## PA5153, Amino acid (Lysine/arginine/ornithine/histidine/octopine) ABC transporter periplasmic binding protein, Pseudomonas aeruginosa [Q9HU31]

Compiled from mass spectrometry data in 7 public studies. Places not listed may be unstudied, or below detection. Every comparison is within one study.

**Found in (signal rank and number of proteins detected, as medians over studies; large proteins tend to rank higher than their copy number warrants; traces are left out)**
cultured cells | #980 of 3500 (6 studies, 160 to 1800)
cultured cells (Pseudomonas aeruginosa with Pseudomonas phage phiKZ) | #1300 of 3300 (1 study)
intracellular in epithelial cells (Pseudomonas aeruginosa with Homo sapiens) | #1600 of 4200 (1 study)

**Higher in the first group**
hydrogen peroxide (2 h) vs untreated 2 h control [Pseudomonas aeruginosa clinical isolate LESB58 grown in cation-adjusted Mueller-Hinton broth]: 4.4× (n=4)

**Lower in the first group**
aztreonam (4 h) vs untreated 4 h control [Pseudomonas aeruginosa clinical isolate LESB58 grown in cation-adjusted Mueller-Hinton broth]: 16× (n=4)
carbenicillin (4 h) vs untreated 4 h control [Pseudomonas aeruginosa clinical isolate LESB58 grown in cation-adjusted Mueller-Hinton broth]: 2.7× (n=4)
piperacillin (4 h) vs untreated 4 h control [Pseudomonas aeruginosa clinical isolate LESB58 grown in cation-adjusted Mueller-Hinton broth]: 14× (n=4)
oxaborole-resistant mutant 5 vs wild type [Pseudomonas aeruginosa cultured in LB medium to early stationary phase]: quantified only in Wild type (n=4)
oxaborole-resistant mutant 7 vs wild type [Pseudomonas aeruginosa cultured in LB medium to early stationary phase]: quantified only in Wild type (n=4)
oxaborole-resistant mutant 10 vs wild type [Pseudomonas aeruginosa cultured in LB medium to early stationary phase]: 3.1× (n=4)
oxaborole-resistant mutant 11 vs wild type [Pseudomonas aeruginosa cultured in LB medium to early stationary phase]: quantified only in Wild type (n=4)